## Complexin-1 (CPLX1) in Homo sapiens

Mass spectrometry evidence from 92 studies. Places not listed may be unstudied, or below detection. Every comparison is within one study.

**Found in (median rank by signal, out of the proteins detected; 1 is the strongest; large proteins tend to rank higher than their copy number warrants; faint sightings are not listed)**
  dorsolateral prefrontal cortex [no. 220 of 2800 (1 study)]
  KCNR cells [no. 910 of 8700 (1 study)]
  parietal cortex [no. 620 of 3700 (1 study)]
  prefrontal cortex [no. 860 of 5100 (2 studies, 440 to 1300)]
  substantia nigra [no. 860 of 5000 (2 studies, 570 to 1100)]
  motor cortex [no. 680 of 3000 (1 study)]
  SK-N-BE(2)-C cells [no. 850 of 4700 (1 study)]
  entorhinal cortex [no. 870 of 4800 (1 study)]
  cerebellar cortex [no. 510 of 1500 (1 study)]
  amygdala [no. 560 of 1700 (1 study)]
  frontal cortex [no. 830 of 3700 (5 studies, 480 to 1500)]
  perirhinal cortex [no. 980 of 4900 (1 study)]
  cerebral cortex [no. 1100 of 5500 (5 studies, 780 to 2700)]
  white matter [no. 900 of 3600 (3 studies, 470 to 1400)]
  temporal cortex [no. 1200 of 5300 (1 study)]
  MAST109 cells [no. 1700 of 8700 (1 study)]
  CA1 region of hippocampus [no. 1400 of 5300 (1 study)]
  brainstem [no. 1200 of 4000 (1 study)]
  premotor cortex [no. 1200 of 3700 (1 study)]
  Mast97 cells [no. 1900 of 8700 (1 study)]
  sensorimotor cortex [no. 1200 of 3200 (1 study)]
  cerebellum [no. 1300 of 3700 (5 studies, 790 to 2300)]
  brain [no. 1800 of 4900 (4 studies, 1200 to 2200)]
  NCI-H660 cells [no. 2500 of 9500 (1 study)]
  hippocampus [no. 1700 of 4100 (4 studies, 1200 to 2400)]
  occipital cortex [no. 1600 of 3800 (1 study)]
  medulloblastoma [no. 2500 of 7200 (1 study)]
  Merkel cell carcinoma xenograft tumor (Homo sapiens with Mus musculus) [no. 3000 of 11000 (1 study)]
  iPSC-derived dopaminergic neurons [no. 3000 of 8800 (1 study)]
  diffuse intrinsic pontine glioma cells [no. 1700 of 2600 (1 study)]
  BE(2)-C cells [no. 2900 of 7400 (1 study)]
  middle temporal gyrus [no. 1900 of 3200 (1 study)]
  IMR-32 cells [no. 2100 of 3200 (1 study)]
  temporal lobe [no. 2300 of 3800 (1 study)]
  NBL-S cells [no. 2400 of 3900 (1 study)]
  high-grade glioma [no. 2600 of 4600 (1 study)]
  SH-SY5Y cells [no. 3600 of 7500 (5 studies, 1700 to 5200)]
  LGG275 astrocytoma cells [no. 3300 of 5300 (1 study)]
  induced neurons [no. 4000 of 7600 (3 studies, 3500 to 4700)]
  iPSC-derived neurons [no. 4300 of 8100 (3 studies, 2700 to 5600)]
  NB1 cells [no. 4400 of 8300 (2 studies, 4400 to 4500)]
  KM12 cells [no. 4200 of 6700 (1 study)]
  22Rv1 cells [no. 3800 of 5400 (2 studies, 3400 to 4200)]
  Huh7 cells [no. 5000 of 9000 (2 studies, 4600 to 5400)]
  Flp-In 293 cells [no. 4700 of 7700 (1 study)]
  pancreatic neuroendocrine neoplasm [no. 4500 of 7000 (1 study)]
  TT cells [no. 5000 of 8100 (1 study)]
  LNCaP cells [no. 5200 of 8800 (1 study)]
  iPSC-derived neuronal cells [no. 4900 of 7600 (1 study)]
  COR-L24 cells [no. 5200 of 8500 (1 study)]
  GP2d cells [no. 4700 of 6700 (1 study)]
  HEK293 cells [no. 5100 of 7700 (1 study)]
  HMy2.C1R cells [no. 5400 of 7700 (1 study)]
  induced pluripotent stem cells [no. 5500 of 7900 (1 study)]
  prostate cancer cells [no. 6200 of 9600 (1 study)]
  HEK293 Flp-In cells [no. 5900 of 8400 (1 study)]
  T-REx-293 cells [no. 6100 of 8900 (1 study)]

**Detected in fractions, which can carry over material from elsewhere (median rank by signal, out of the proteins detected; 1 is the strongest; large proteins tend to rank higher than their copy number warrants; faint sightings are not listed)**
  hippocampus, lysis buffer extract [no. 490 of 4300 (1 study)]
  white matter, extracellular vesicles [no. 700 of 3500 (1 study)]
  hippocampus, RIPA buffer extract [no. 820 of 4200 (1 study)]
  iPSC-derived motor neurons, synaptosomes [no. 770 of 3300 (1 study)]
  angular gyrus, sarkosyl-insoluble fraction [no. 1100 of 4000 (1 study)]
  cerebral cortex, synaptoneurosomes [no. 1500 of 5400 (1 study)]

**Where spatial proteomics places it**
  cytosol [NCI-H1975 cells, NCI-H2009 cells]

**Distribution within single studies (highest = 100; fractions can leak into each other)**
  BT-20 cells 100, MCF7 cells 83, T47D cells 74, MDA-MB-157 cells 67, down to CAL-51 cells 30
  HCC1937 cells 100, MDA-MB-468 cells 48, HCC2157 cells 44, MDA-MB-453 cells 41, down to MDA-MB-231 cells 22
  TANOUE cells 100, HPB-ALL cells 97, CCRF-CEM cells 67, COG-LL-332h cells 54, down to MOLT-16 cells 3

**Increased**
  Ngn2-induced neurons (18 days) vs hiPSCs — human hiPSC-derived Ngn2-induced neurons vs human hiPSCs — 34x (n=2)
  day 4 vs day 0 of neuronal differentiation — H9 human embryonic stem cells differentiating into induced neurons by NGN2 induction — 2.2x (n=2)
  day 6 vs day 0 of neuronal differentiation — H9 human embryonic stem cells differentiating into induced neurons by NGN2 induction — 8.4x (n=2)
  day 8 vs day 0 of neuronal differentiation — H9 human embryonic stem cells differentiating into induced neurons by NGN2 induction — 15x (n=2)
  day 10 vs day 0 of neuronal differentiation — H9 human embryonic stem cells differentiating into induced neurons by NGN2 induction — 22x (n=2); this study has 2 more such comparisons
  day 7 of neuronal induction vs undifferentiated iPSCs — human iPSC-derived cells carrying doxycycline-inducible NGN2, cultured feeder-free — quantified only in Day 7 neurons (n=3)
  day 14 of neuronal induction vs undifferentiated iPSCs — human iPSC-derived cells carrying doxycycline-inducible NGN2, cultured feeder-free — quantified only in Day 14 neurons (n=3)
  day 3 of neuronal differentiation vs undifferentiated iPSCs — human KOLF2.1J iPSCs differentiated into neurons in culture — quantified only in day 3 (n=5)
  day 7 of neuronal differentiation vs undifferentiated iPSCs — human KOLF2.1J iPSCs differentiated into neurons in culture — quantified only in day 7 (n=5)
  day 10 of neuronal differentiation vs undifferentiated iPSCs — human KOLF2.1J iPSCs differentiated into neurons in culture — quantified only in day 10 (n=5)
  day 14 of neuronal differentiation vs undifferentiated iPSCs — human KOLF2.1J iPSCs differentiated into neurons in culture — quantified only in day 14 (n=5); this study has 2 more such comparisons
  day 3 vs day 0 of doxycycline-induced NGN3 differentiation — human NGN3-inducible iPSC-derived neurons (NGN3m line) differentiated in culture — quantified only in Day 3 (n=3)
  day 5 vs day 0 of doxycycline-induced NGN3 differentiation — human NGN3-inducible iPSC-derived neurons (NGN3m line) differentiated in culture — quantified only in Day 5 (n=3)
  day 5 vs day 3 of doxycycline-induced NGN3 differentiation — human NGN3-inducible iPSC-derived neurons (NGN3m line) differentiated in culture — 1.7x (n=3)
  RMC-7977 (24 h) vs DMSO — human PANC-1 pancreatic cancer cells — 1.5x (n=3)
  day 3 vs day 0 of neuronal induction, 2D culture — human ReNcell neural stem cells differentiated into neurons — 4.8x (n=2)
  day 8 vs day 0 of neuronal induction, 2D culture — human ReNcell neural stem cells differentiated into neurons — 17x (n=2)
  day 18 vs day 0 of neuronal induction, 2D culture — human ReNcell neural stem cells differentiated into neurons — 11x (n=2)
  day 3 vs day 0 of neuronal induction, 3D culture — human ReNcell neural stem cells differentiated into neurons — 3.1x (n=2); this study has 2 more such comparisons
  differentiated vs undifferentiated, wild type — human SH-SY5Y neuroblastoma cells — 4.2x (n=3)
  VZV infection (22 h) vs uninfected — human SK-N-BE2 neuroblastoma cells — 1.6x (n=4)

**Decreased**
  CB039 (24 h) vs DMSO — human HCT-116 colon cancer cells — 1.5x (n=4)
  miR-34a vs negative control siRNA — human HEK293T cells — 1.5x (n=5)
  abasic-modified miR-34a vs negative control siRNA — human HEK293T cells — 1.4x (n=5)
  MG132 vs DMSO in complete medium — human HEK293T cells — 1.7x (n=4)
  MLN4924 vs DMSO in complete medium — human HEK293T cells — 2x (n=4)
  MG132 vs DMSO in cysteine-free medium — human HEK293T cells — 2x (n=4)
  MLN4924 vs DMSO in cysteine-free medium — human HEK293T cells — 1.7x (n=4)
  IFN-γ (48 h) vs no IFN-γ, both with negative control siRNA — human NCI-H1944 lung adenocarcinoma cells — 1.4x (n=3)
  IFN-γ (48 h) vs no IFN-γ, both with PTP4A1 siRNA — human NCI-H1944 lung adenocarcinoma cells — 1.4x (n=3)
  triciribine (24 h) vs DMSO (24 h) — human P12-ICHIKAWA T-cell acute lymphoblastic leukemia cells — 1.5x (n=4)
  500 nM brequinar (7 days) vs DMSO — human PaTu-8902 pancreatic cancer cells — 1.4x (n=3)
  heterozygous USP7 knockout vs wild type, differentiated — human SH-SY5Y neuroblastoma cells — 5.4x (n=3)
  late-onset Alzheimer's disease vs age-matched cognitively unimpaired older controls — post-mortem middle temporal lobe grey matter from human donors — 1.5x (n=31)
  etoposide-resistant WERI-ETOR vs parental WERI-RB1 — human WERI-RB1 retinoblastoma cells — 4x (n=5)

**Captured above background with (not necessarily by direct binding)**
  biotin-labelled surface pull-down vs no-biotin control — surface-biotinylated proteins from human NCH82 glioblastoma cells — quantified only in NCH82 biotin (n=3)
  APEX2-ULK1 wild type vs APEX2 alone, both tethered to mitochondria — APEX2 proximity-labelling streptavidin pull-downs from human U2OS Flp-In T-REx cells expressing mitochondria-anchored FRB-FIS1 — quantified only in ULK1 wild-type (n=3)

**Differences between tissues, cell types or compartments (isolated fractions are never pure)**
  density fraction 8 vs fraction 1 — extracellular vesicles isolated by density gradient from postmortem brain tissue of individuals with Alzheimer's disease — 5.1x lower (n=5)
  isolated cerebral vessels vs bulk cortical tissue — cortical brain tissue of healthy adult humans — 7.6x lower (n=4)
  neurites vs somata, wild-type ZNF804A — Homo sapiens iPSC-derived cortical neurons — 2.7x higher (n=5)

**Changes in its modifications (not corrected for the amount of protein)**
  S93 phosphorylation (O14810): 1Ins analog (10 nM, 15 min) vs unstimulated — human SH-SY5Y neuroblastoma cells, serum-starved for 4 h — 1.7x lower (n=6)